**CHLP Geranylgeranyl diphosphate reductase, chloroplastic in Arabidopsis thaliana**

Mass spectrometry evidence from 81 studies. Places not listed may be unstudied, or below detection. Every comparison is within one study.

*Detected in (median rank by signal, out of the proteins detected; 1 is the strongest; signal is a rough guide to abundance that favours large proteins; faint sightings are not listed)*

* shoot — #140 of 4400 (5 studies, 72 to 440)
* seedling — #150 of 3800 (21 studies, middle half 120 to 330)
* leaf epidermis — #280 of 3700 (1 study)
* leaf — #220 of 2100 (17 studies, middle half 170 to 360)
* rosette — #240 of 2500 (5 studies, 59 to 1700)
* leaf epidermis (Arabidopsis thaliana with Fusarium graminearum) — #310 of 3600 (1 study)
* whole plant — #350 of 4600 (5 studies, 230 to 670)
* seedling (Arabidopsis thaliana with Actinacidiphila bryophytorum) — #250 of 2400 (1 study)
* seedling (Arabidopsis thaliana with Actinacidiphila cocklensis) — #260 of 2400 (1 study)
* cell suspension culture — #910 of 4800 (1 study)
* seed — #2000 of 7800 (1 study)
* cultured cells — #1300 of 3100 (2 studies, 820 to 1800)
* mature pollen — #1500 of 3700 (1 study)
* dry seed — #1900 of 2800 (1 study)
* root — #3600 of 5700 (2 studies, 3100 to 4000)

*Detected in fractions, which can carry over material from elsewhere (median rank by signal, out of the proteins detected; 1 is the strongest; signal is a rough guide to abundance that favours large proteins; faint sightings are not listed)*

* leaf, chloroplasts — #28 of 1400 (1 study)
* leaf, thylakoid BN-PAGE band 1 — #22 of 460 (1 study)
* thylakoid, stroma lamellae — #22 of 410 (1 study)
* leaf, thylakoid BN-PAGE band 2 — #24 of 440 (1 study)
* shoot, thylakoids — #86 of 2600 (1 study)
* chloroplasts — #110 of 2000 (2 studies, 55 to 160)
* leaf, thylakoid membranes — #81 of 1100 (3 studies, 50 to 82)
* leaf, thylakoid BN-PAGE band 3 — #48 of 380 (1 study)
* leaf, soluble fraction — #140 of 2000 (2 studies, 120 to 160)
* thylakoid, grana — #52 of 240 (1 study)
* leaf, cell wall — #320 of 2300 (1 study)
* leaf, membranes — #440 of 2000 (2 studies, 230 to 660)
* leaf nuclei, nuclear extract — #440 of 1600 (1 study)
* inflorescence, nuclei-enriched extract — #700 of 3200 (1 study)
* cultured cells, clathrin-coated vesicles — #770 of 3400 (1 study)
* seed, polysomes — #1100 of 5300 (1 study)
* seed, monosomes — #1400 of 6300 (1 study)

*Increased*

* dry seeds of Arabidopsis thaliana | YFP-AFP2 overexpression vs dwa1 dwa2 double mutant, both in dwa1 dwa2 background | 2.3-fold (n=3)
* whole seedlings of Arabidopsis thaliana Col-0 grown 3 days in the dark | 24 h white light vs 0 h (etiolated) | 3.5-fold (n=3)
* whole seedlings of Arabidopsis thaliana Col-0 grown 3 days in the dark | 48 h white light vs 0 h (etiolated) | 4.9-fold (n=3)
* whole seedlings of Arabidopsis thaliana Col-0 grown 3 days in the dark | 72 h white light vs 0 h (etiolated) | 5.4-fold (n=3)
* whole seedlings of Arabidopsis thaliana Col-0 grown 3 days in the dark | 96 h white light vs 0 h (etiolated) | 5.4-fold (n=3)
* Arabidopsis thaliana cell suspension cultures | light-grown vs dark-grown | 3-fold (n=4)

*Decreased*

* rosette leaves of Arabidopsis thaliana Col-0 plants | combined high light and chilling stress (72 h) vs control conditions, in Col-0 | 1.6-fold (n=3)
* rosette leaves of hydroponically grown Arabidopsis thaliana Col-0 plants | iron deficiency vs control | 1.8-fold (n=4)
* rosette leaves of hydroponically grown Arabidopsis thaliana Col-0 plants | simultaneous copper and iron deficiency vs control | 2-fold (n=4)
* leaves of 28-day-old Arabidopsis thaliana plants | pNHP2 line vs wild type | 1.6-fold (n=3)
* leaves of 5-week-old Arabidopsis thaliana Col-0 plants | 8 h high light vs normal light | 1.5-fold (n=4)
* seeds of Arabidopsis thaliana accession Cvi-0 | imbibed (48 h) vs after-ripened seeds, monosomal fraction | 2.3-fold (n=3)
* seeds of Arabidopsis thaliana accession Cvi-0 vs seeds of Arabidopsis thaliana accession Col-0 | Cvi-0 vs Col-0, imbibed seeds, monosomal fraction | 2.3-fold (n=3)
* seeds of Arabidopsis thaliana accession Cvi-0 vs seeds of Arabidopsis thaliana accession Col-0 | Cvi-0 vs Col-0, imbibed seeds, polysomal fraction | 12-fold (n=3)
* 3-day-old Arabidopsis thaliana seedlings | bpg2 mutant with heterozygous uS10c deletion vs wild type | 1.7-fold (n=3)
* seedlings of Arabidopsis thaliana Col-0 | 150 mM NaCl for 2 days vs untreated, in Col-0 | 1.9-fold (n=3)
* 6-day-old Arabidopsis thaliana Col-0 seedlings | lincomycin vs untreated, in Col-0 | 10-fold (n=3)
* 6-day-old Arabidopsis thaliana gun1-102 mutant seedlings | lincomycin vs untreated, in gun1-102 mutant | 12-fold (n=3)
* whole Arabidopsis thaliana plants | var1-1 mutant vs wild type, under cold stress at 12 °C | 19-fold (n=3)
* Arabidopsis thaliana Col-0 plants | nitrogen starvation vs control with nitrogen | 5.4-fold (n=4)
* Arabidopsis thaliana plants | carbon starvation vs control with carbon, in atg5 knockout | 1.5-fold (n=4)
* Arabidopsis thaliana plants | nitrogen starvation vs control with nitrogen, in atg5 knockout | 5.9-fold (n=4)
* Arabidopsis thaliana plants | nitrogen starvation vs control with nitrogen, in atg7 knockout | 5.9-fold (n=4)
* Arabidopsis thaliana plants | nitrogen starvation vs control with nitrogen, in atg8 nine-gene mutant | 5.6-fold (n=4)

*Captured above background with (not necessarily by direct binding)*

* anti-GFP pull-downs from 4-day-old Arabidopsis thaliana seedlings | TPLATE-SWM-GFP pull-down vs Col-0 control | 3.2-fold (n=3)
* anti-GFP pull-downs from 7-day-old Arabidopsis thaliana seedlings expressing AP-3β-GFP vs anti-GFP pull-downs from 7-day-old Arabidopsis thaliana seedlings expressing GFP | AP-3β-GFP pull-down vs GFP alone | quantified only in AP-3β-GFP (n=2)
* anti-GFP pull-downs from three-week-old Arabidopsis thaliana plants | SWP73B-YFP pull-down vs YFP-only control | 2-fold (n=6)
* anti-GFP pull-downs from three-week-old Arabidopsis thaliana plants | SWP73A-YFP pull-down vs YFP-only control | 2.8-fold (n=6)
* streptavidin pull-downs of biotinylated proteins from Arabidopsis thaliana seedlings | Turbo-FMT pull-down vs Turbo-YFP pull-down | 2.9-fold (n=3)
* streptavidin pull-downs of biotinylated proteins from Arabidopsis thaliana seedlings expressing TurboID | ERC1-TurboID pull-down vs TurboID alone | 2.3-fold (n=3)
* anti-GFP pull-downs from 3-week-old Arabidopsis thaliana plants | AtMC3-GFP pull-down vs wild-type (no GFP) pull-down, both well-watered | 3.2-fold (n=4)